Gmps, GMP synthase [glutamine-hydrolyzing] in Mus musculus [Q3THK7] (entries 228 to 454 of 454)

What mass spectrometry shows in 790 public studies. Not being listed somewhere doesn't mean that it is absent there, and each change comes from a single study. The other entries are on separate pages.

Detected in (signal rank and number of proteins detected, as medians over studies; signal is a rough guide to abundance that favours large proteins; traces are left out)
back skin dermis | no. 810 of 1900 (1 study)
3T3-L1 adipocytes | no. 1000 of 3000 (1 study)
rectus femoris muscle | no. 980 of 2700 (1 study)
type II pneumocytes | no. 760 of 1600 (1 study)
alveolar macrophages | no. 1200 of 4000 (1 study)
hepatocellular carcinoma tumor | no. 630 of 1100 (1 study)
cerebellum | no. 1100 of 3600 (11 studies, middle half 900 to 1200)
forearm bone | no. 1500 of 6400 (1 study)
colon | no. 1100 of 3400 (11 studies, middle half 990 to 1500)
right ventricle | no. 1300 of 4800 (4 studies, 1000 to 1600)
stomach | no. 1700 of 7700 (3 studies, 1200 to 1700)
submandibular gland | no. 1200 of 3900 (1 study)
rod photoreceptors | no. 630 of 1100 (1 study)
skin | no. 1400 of 5500 (2 studies, 1400 to 1500)
orthotopic ovarian tumor | no. 600 of 930 (1 study)
lung | no. 1500 of 5800 (17 studies, middle half 1200 to 1700)
microglia | no. 1500 of 5600 (10 studies, middle half 1300 to 1900)
marginal zone B cells | no. 1400 of 4900 (1 study)
splenic marginal zone B cells | no. 1400 of 4900 (1 study)
heart left ventricle | no. 1300 of 4200 (5 studies, 760 to 1400)
jejunum | no. 1500 of 5400 (3 studies, 840 to 1700)
cultured hippocampal neurons | no. 1300 of 4400 (1 study)
nucleus accumbens | no. 870 of 1900 (3 studies, 720 to 900)
muscle-tendon junction | no. 1200 of 3400 (1 study)
femur | no. 1600 of 6200 (1 study)
medial forebrain bundle | no. 780 of 1500 (1 study)
EpH4 cells | no. 860 of 1800 (1 study)
lens | no. 1100 of 3100 (2 studies, 840 to 1400)
colon epithelial cells | no. 1400 of 4700 (5 studies, 280 to 2100)
pelvis | no. 1600 of 6100 (1 study)
splenic CD4+ T cells | no. 860 of 1700 (1 study)
trachea | no. 710 of 1100 (1 study)
forepaw | no. 1200 of 3500 (1 study)
ventral mesencephalon | no. 810 of 1500 (1 study)
glomerular endothelial cells | no. 1300 of 4000 (1 study)
suprachiasmatic nucleus | no. 830 of 1500 (1 study)
blood plasma | no. 1100 of 2400 (1 study)
cultured microglia | no. 1800 of 7000 (1 study)
calvaria | no. 1500 of 4600 (1 study)
kidney tubules | no. 1700 of 6100 (2 studies, 1400 to 2000)
cecum | no. 1400 of 4200 (1 study)
epididymal white adipose tissue | no. 1700 of 5500 (4 studies, 840 to 1900)
cone photoreceptors | no. 760 of 1100 (1 study)
intestine | no. 1800 of 6000 (4 studies, 1200 to 3500)
Hoxb8-derived macrophages | no. 1600 of 5100 (2 studies, 1500 to 1800)
monocytic MDSCs | no. 990 of 1900 (1 study)
mast cells | no. 1900 of 6600 (1 study)
blood basophils | no. 1400 of 3700 (1 study)
sublingual gland | no. 1400 of 3900 (1 study)
heart | no. 1500 of 4100 (27 studies, middle half 1300 to 1700)
C2C12 myoblasts | no. 960 of 1700 (1 study)
skeletal muscle | no. 1400 of 3800 (9 studies, middle half 1000 to 1800)
motor cortex | no. 1100 of 2100 (1 study)
visceral adipose tissue | no. 1900 of 6300 (2 studies, 1800 to 2000)
subcutaneous adipose tissue | no. 1900 of 6200 (2 studies, 1800 to 2000)
glomerulus | no. 1700 of 5100 (4 studies, 1200 to 2400)
aortic arch | no. 1000 of 1700 (1 study)
soleus muscle | no. 1700 of 4800 (5 studies, 920 to 1800)
tibialis anterior muscle | no. 1300 of 3000 (1 study)
cochlea | no. 880 of 1300 (1 study)
primary hepatocytes | no. 1700 of 4900 (2 studies, 1300 to 2200)
gonadal white adipocytes | no. 2200 of 7600 (1 study)
induced regulatory T cells | no. 1500 of 3800 (1 study)
macrophages | no. 1800 of 5500 (2 studies, 1100 to 2600)
peritoneal macrophages | no. 2000 of 6800 (1 study)
nucleus pulposus | no. 1600 of 4300 (1 study)
subcutaneous white adipose tissue | no. 2000 of 6100 (3 studies, 1600 to 2100)
caudate putamen | no. 980 of 1500 (1 study)
quadriceps muscle | no. 1400 of 3100 (3 studies, 930 to 2000)
colon epithelium (Mus musculus with Citrobacter rodentium) | no. 2100 of 6300 (1 study)
C2C12 myotubes | no. 1600 of 3700 (4 studies, 890 to 2900)
heart infarct border zone | no. 1400 of 2900 (1 study)
tendon | no. 1400 of 3000 (2 studies, 1100 to 1700)
synovial fluid cells | no. 1500 of 3100 (1 study)
mesangial cells | no. 1600 of 3500 (1 study)
lens fiber cells | no. 1300 of 2300 (1 study)
mixed forebrain culture | no. 1600 of 3300 (1 study)
bone marrow-derived dendritic cells (Mus musculus with Murine coronavirus) | no. 1400 of 2600 (1 study)
bone marrow-derived dendritic cells | no. 1500 of 2900 (2 studies, 1400 to 1500)
intestinal crypts | no. 1700 of 3800 (2 studies, 1300 to 2100)
kidney (Mus musculus with Mouse kidney parvovirus) | no. 1300 of 2100 (1 study)
brain endothelial cells | no. 1800 of 4300 (5 studies, 1200 to 2300)
lung neutrophils | no. 1800 of 4000 (2 studies, 1300 to 2300)
sperm | no. 1900 of 4600 (2 studies, 1400 to 2400)
Hoxb8-derived neutrophils | no. 1800 of 3900 (1 study)
cortical GFP-negative cells | no. 1900 of 3900 (2 studies, 1800 to 1900)
aortic root | no. 1500 of 2400 (1 study)
splenic red pulp macrophages | no. 2400 of 6400 (1 study)
cerebrospinal fluid | no. 1600 of 2800 (1 study)
peripheral nerve | no. 1800 of 2900 (1 study)
gastrocnemius muscle | no. 2000 of 3800 (4 studies, 1100 to 2200)
astrocytes | no. 2800 of 6800 (2 studies, 2200 to 3400)
lymph node fibroblastic reticular cells | no. 1800 of 2800 (1 study)
aorta | no. 2400 of 4400 (3 studies, 2100 to 2900)
circle of Willis | no. 2300 of 4000 (1 study)
saliva | no. 1900 of 2700 (1 study)

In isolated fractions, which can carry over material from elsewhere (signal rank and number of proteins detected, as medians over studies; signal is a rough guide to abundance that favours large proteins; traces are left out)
epiblast stem cells, chromatin | no. 200 of 4000 (1 study)
early differentiated embryonic stem cells, chromatin | no. 260 of 4200 (1 study)
C2C12 cells, cytoplasm | no. 380 of 6900 (1 study)
embryonic stem cells, cytosol | no. 340 of 3300 (1 study)
mesothelial cells, cytosol | no. 410 of 4200 (1 study)
MH-S cells, extracellular vesicles | no. 430 of 4300 (1 study)
embryonic stem cells, chromatin | no. 430 of 3900 (4 studies, 200 to 1200)
embryonic fibroblasts, cytoplasm | no. 310 of 2000 (1 study)
bone marrow, cytoplasm | no. 610 of 7300 (1 study)
iKras PDAC cells, OOPS organic phase | no. 400 of 2800 (1 study)
primary myoblasts, cytoplasm | no. 480 of 3800 (1 study)
small intestinal epithelial cells, cytosol | no. 550 of 4900 (1 study)
pancreas, soluble fraction | no. 510 of 4000 (1 study)
SCLC cells, extracellular vesicles | no. 390 of 2300 (1 study)
cerebral cortex, cytosol | no. 750 of 8200 (1 study)
brain, extracellular vesicles | no. 250 of 870 (1 study)
liver, post-nuclear supernatant | no. 530 of 3800 (1 study)
cerebral cortex, synaptoneurosomes | no. 820 of 8600 (1 study)
hippocampus, cytosol | no. 810 of 7800 (1 study)
retina outer nuclear layer, outer nuclear layer | no. 540 of 3200 (1 study)
pancreatic cancer cells, culture medium | no. 520 of 2800 (1 study)
bone marrow neutrophils, neutrophil extracellular traps (Mus musculus with SFTS virus) | no. 660 of 4200 (1 study)
TKE2 cells, extracellular vesicles | no. 350 of 1200 (1 study)
embryonic stem cells, nucleus | no. 700 of 4200 (3 studies, 440 to 1400)
gastrocnemius muscle, soluble fraction | no. 720 of 4300 (1 study)
intestinal organoids, mitochondria | no. 570 of 2700 (1 study)
embryonic fibroblasts, membranes | no. 680 of 3700 (1 study)
hepatic stellate cells, cytosol | no. 660 of 3100 (1 study)
embryonic stem cells, nuclear extract | no. 690 of 3200 (2 studies, 580 to 800)
pachytene/diplotene/diakinesis spermatocytes, chromatin | no. 550 of 2000 (1 study)
liver, cytoplasm | no. 1000 of 6600 (1 study)
bone marrow neutrophils, neutrophil extracellular traps | no. 880 of 4600 (1 study)
iKras PDAC cells, RNA-bound proteins (OOPS interface) | no. 680 of 2600 (1 study)
stem cells, chromatin | no. 920 of 4300 (1 study)
E0771 LM2 cells, plasma membrane | no. 830 of 3300 (1 study)
T-cell blasts, exosomes | no. 840 of 3500 (1 study)
mesothelial cells, membranes | no. 1100 of 6000 (1 study)
cortical neuron soma, soma | no. 1200 of 5800 (1 study)
retina photoreceptor segments, photoreceptor segments | no. 880 of 3000 (1 study)
astrocytes, culture medium | no. 950 of 3400 (1 study)
heart left ventricle, soluble fraction | no. 1100 of 3800 (1 study)
brain microvessels, microvascular fragments | no. 1700 of 9100 (1 study)
cortical neuron neurites, neurites | no. 1300 of 4500 (1 study)
brain endothelial cells, extracellular vesicles | no. 1400 of 4900 (1 study)
striatum, synaptosomes | no. 1700 of 7800 (1 study)
bone marrow, membranes | no. 1800 of 8500 (1 study)
cerebral cortex, synaptosomes | no. 1600 of 6400 (2 studies, 1200 to 2000)
heart, membranes | no. 1400 of 4900 (1 study)
hippocampus, synaptosomes | no. 1600 of 6400 (2 studies, 1200 to 2100)
C2C12 cells, nucleus | no. 1700 of 5800 (1 study)
lung, nuclear extract | no. 2100 of 7400 (1 study)

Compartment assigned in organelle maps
cytoplasm | liver

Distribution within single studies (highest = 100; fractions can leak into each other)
brain 100, liver 76, kidney 51
thymus 100, spleen 32, lung 5
skeletal muscle 100, muscle-tendon junction 66, tendon 43
BV-2 cells 100, microglia 91, cultured microglia 50
brain 100, bone marrow 96, spleen 91, liver 65, down to heart 38
sciatic nerve 100, paw skin 60, dorsal spinal cord 44, dorsal root ganglion 40
fractions of neural stem cells: cytosol 100, whole 50, nucleus 14
fractions of 4T1 cells: small extracellular vesicles 100, large extracellular vesicles 72, 2800 g pellet 48, blebbisomes 43, down to motile vesicles 7

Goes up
secreted proteins in concentrated culture supernatant of mouse 9091 pancreatic cancer cells | trametinib plus nintedanib (3 days) vs untreated | 4.5x (n=3)
secreted proteins in concentrated culture supernatant of mouse 9091 pancreatic cancer cells | trametinib plus nintedanib (7 days) vs untreated | 3.4x (n=3)
primary B cells from mouse lymph nodes, activated in culture | LPS + IL-4 stimulation vs naive | 2.3x (n=3)
CD19+ B cells sorted from lymph nodes of adult C57BL/6 mice | LPS and IL-4 (24 h) vs naive | 1.5x (n=3)
B cells purified from lymph nodes of adult C57BL/6 mice | anti-CD40 (40 h) vs naive | 1.7x (n=3)
B cells purified from lymph nodes of adult C57BL/6 mice | anti-CD40 + IL-4 (40 h) vs naive | 2x (n=3)
B cells purified from lymph nodes of adult C57BL/6 mice | anti-IgM (40 h) vs naive | 2x (n=3)
B cells purified from lymph nodes of adult C57BL/6 mice | anti-IgM + anti-CD40 (40 h) vs naive | 2.4x (n=3); this study has 2 more such comparisons
CD8+ T cells from wild-type mice | CD3/CD28 stimulation for 48 h vs not stimulated, Foxk1 knockout | 1.9x (n=4)
decellularized extracellular matrix of colon from mice | DSS colitis day 80 vs healthy | 17x (n=5)
mouse embryonic fibroblasts and early iPSC colonies during reprogramming with Yamanaka factors | day 3 vs day 0 of reprogramming, CYLD-deficient | 1.5x (n=3)
mouse embryonic stem cells (E14TG2a) differentiated towards epiblast-like cells | 48 h of epiblast-like cell induction vs untreated | 1.6x (n=4)
mouse embryonic stem cells (E14TG2a) differentiated towards epiblast-like cells | 72 h of epiblast-like cell induction vs untreated | 1.7x (n=4)
mouse E14Tg2a embryonic stem cells | serum/LIF steady state vs 2iL ground state | 1.5x (n=3)
epididymal visceral white adipose tissue of mice | 8 weeks high-fat diet vs 8 weeks regular chow | 2x (n=5)
epididymal visceral white adipose tissue of mice | 4 weeks high-fat diet then 4 weeks chow vs 8 weeks regular chow | 1.8x (n=5)
mouse embryonic stem cell-derived gastruloids | 72 h vs 0 h | 1.5x (n=3)
mouse embryonic stem cell-derived gastruloids | 96 h vs 0 h | 1.6x (n=3)
mouse embryonic stem cell-derived gastruloids | 120 h vs 0 h | 1.5x (n=3)
kidney of adult mice | unilateral ureteral obstruction vs sham operation | 1.7x (n=5)
cultured primary mouse mast cells | IgE, IL-4 and IL-33 vs untreated | 1.5x (n=4)
naive CD4+ T cells purified from spleens of mice | 24 h activation with anti-CD3/CD28 vs resting, young mice | 2x (n=3)
oocytes isolated from mouse ovaries | postnatal day 5 vs day 2 | 1.5x (n=6)
primary hepatocytes isolated from liver of adult male C57BL/6NTac mice and 2D-cultured vs liver of adult male C57BL/6NTac mice | 24 h 2D culture of primary hepatocytes vs whole liver | quantified only in Cultured 24 h (n=8)
serum-free conditioned medium of mouse RAW264.7 macrophage cells | DMXAA (4 h) vs DMSO | 2.5x (n=3)
sorted blood reticulocytes of mice | Maea conditional knockout vs wild type | 1.3x (n=3)
sorted blood reticulocytes of mice | Ube2h conditional knockout vs wild type | 1.5x (n=3)
sorted blood reticulocytes of mice | Ypel5 conditional knockout vs wild type | 1.3x (n=3)
sorted blood reticulocytes of mice | Ube2h conditional knockout (Vav1-Cre) vs wild type | 1.8x (n=3)
sorted blood reticulocytes of mice | Maea conditional knockout (Vav1-Cre) vs wild type | 2x (n=2)
sorted male germ cells from mouse testis | round spermatids vs late diplotene spermatocytes | 1.6x (n=3)
flow-sorted splenic CD4+ T cells from Plasmodium chabaudi-infected mice at day 6 of infection | activated (CD11a-positive) vs control (CD11a-negative) CD4+ T cells, in P2rx7 knockout mice | 1.8x (n=3)

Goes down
primary B cells from mouse lymph nodes, activated in culture | rapamycin vs no rapamycin, both with anti-IgM + anti-CD40 + IL-4 | 1.5x (n=3)
subcellular fractions of mouse Ba/F3 cells expressing FLT3-ITD in the juxtamembrane domain | midostaurin (100 nM, 24 h) vs untreated | 1.6x (n=3)
single pre-implantation mouse embryos | mTOR inhibitor (5 days) vs normal E4.5 | 2x (n=4)
mouse embryonic fibroblasts and early iPSC colonies during reprogramming with Yamanaka factors | CYLD-deficient vs wild-type, day 3 of reprogramming | 1.7x (n=3)
mouse embryonic fibroblasts and early iPSC colonies during reprogramming with Yamanaka factors | CYLD-deficient vs wild-type, day 4 of reprogramming | 1.6x (n=3)
gastrocnemius muscle of adult male mice | COX10 knockout vs wild type | 1.5x (n=3)
neutrophils differentiated from mouse Hoxb8 cells for 4 days vs mouse Hoxb8 cell-derived progenitors, before differentiation | day 4 neutrophils vs day 0 progenitors, control cells | 2.3x (n=3)
kidney of C57BL/6J mice | 4 weeks vs 1 week of age | 1.6x (n=10)
mouse NIH-3T3 fibroblasts | valinomycin vs vehicle | 2.2x (n=3)
mouse NIH-3T3 fibroblasts | valinomycin with oleic acid vs valinomycin alone | 2.5x (n=3)
spleen of C57BL/6J mice | 4 weeks vs 1 week of age | 1.7x (n=10)
testis of 11-month-old male mice | human aromatase overexpression (AROM+) vs wild type | 1.6x (n=3)
testis of six-week-old male C57 mice | NHWD870 (4 mg/kg, 3 weeks) vs untreated | 1.5x (n=3)

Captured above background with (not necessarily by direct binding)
anti-GR ChIP pull-downs from mouse embryonic fibroblasts | anti-GR pull-down vs IgG pull-down, in wild-type cells | quantified only in wild-type GR (n=3)
streptavidin pull-downs of EdU-labelled DNA-bound proteins from murine polyomavirus-infected C57 mouse embryonic fibroblasts | EdU pulse-chase (2 h) vs DMSO control with 2 h chase | 8.4x (n=5)
anti-FLAG pull-downs from crosslinked chromatin of mouse embryonic stem cells | wild-type Morc3-3xFLAG rescue pull-down vs untagged control pull-down | 6.4x (n=3)
benzonase-treated chromatin immunoprecipitates from formaldehyde-crosslinked liver of C57BL/6N mice | BMAL1 pull-down vs IgG control, with benzonase | 2.3x (n=4)
anti-CHD1 pull-downs of crosslinked chromatin from mouse prostate adenocarcinoma epithelial cells vs anti-IgG pull-downs of crosslinked chromatin from mouse prostate adenocarcinoma epithelial cells | CHD1 antibody pull-down vs IgG control pull-down | 2.8x (n=2)

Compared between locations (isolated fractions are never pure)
extracellular vesicles from mouse 4T1 breast cancer cells | MoVes vs small EVs | 9.9x lower (n=3)
extracellular vesicles from mouse 4T1 breast cancer cells | MoVes vs large EVs | 9.3x lower (n=3)
Mus musculus | brain capillary fraction vs whole brain lysate | 4.5x lower (n=4)
Mus musculus | isolated brain endothelial cells vs full brain tissue | 2.6x lower (n=4)
FACS-sorted cells from mouse embryonic stem cell-derived gastruloids | BFP-positive vs reporter-negative cells | 1.7x lower (n=3)
Mus musculus | kidney vs brain | 2x lower (n=2)
Mus musculus | kidney vs brain | 1.6x lower (n=2)
Mus musculus | liver vs brain | 1.3x lower (n=2)
mouse neural stem cells | nucleus vs whole cell input | 3.5x lower (n=4)
mouse neural stem cells | nucleus vs cytosol | 7x lower (n=4)
Mus musculus | outer nuclear layer vs photoreceptor segments, in control mice | 1.8x higher (n=6)
Mus musculus T-cell blasts | TIS vs parental cell lysate | 3.9x lower (n=3)
Mus musculus T-cell blasts | exosomes vs parental cell lysate | 18x lower (n=3)
Mus musculus T-cell blasts | TIS vs parental cell lysate | 3.3x lower (n=3)
Mus musculus T-cell blasts | exosomes vs parental cell lysate | 2.1x lower (n=3)
soleus muscle of mice, dissected into parts | tendon vs central muscle | 2.2x lower (n=4)
Mus musculus | thymus vs spleen | 2.7x higher (n=3)

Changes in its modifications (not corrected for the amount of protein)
S332 phosphorylation (Q3THK7): mouse embryonic stem cells (E14TG2a) differentiated towards epiblast-like cells | 72 h of epiblast-like cell induction vs untreated | 3x higher (n=4)
S332 phosphorylation (Q3THK7): hearts of 15-week-old male FVB mice | ErbB2 knock-in with ERRα knockout vs wild type | quantified only in KI:KO (n=5)
S332 phosphorylation (Q3THK7): quiescent primary lung fibroblasts from mice, grown to confluence in culture | 32 °C vs 37 °C, both in 350 mOsm/l medium | 1.7x lower (n=2)
T318 phosphorylation (Q3THK7): ULK1/ULK2 double knockout mouse embryonic fibroblasts | HBSS starvation (1 h) vs fed DMEM, in ULK1-re-expressing cells | 2.6x lower (n=5)